LOC100499761 (Uncharacterized protein) in Glycine max

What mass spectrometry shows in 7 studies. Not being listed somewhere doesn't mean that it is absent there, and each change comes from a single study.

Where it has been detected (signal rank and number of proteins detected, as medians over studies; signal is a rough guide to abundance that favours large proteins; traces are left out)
  seed  no. 130 of 3500 (1 study)
  alternative protein food  no. 360 of 4300 (1 study)
  root  no. 470 of 5500 (1 study)
  radicle  no. 430 of 3100 (1 study)
  tofu  no. 340 of 1300 (1 study)
  leaf  no. 780 of 4500 (2 studies, 620 to 940)
  tempeh (microbial community with Glycine max)  no. 510 of 1100 (1 study)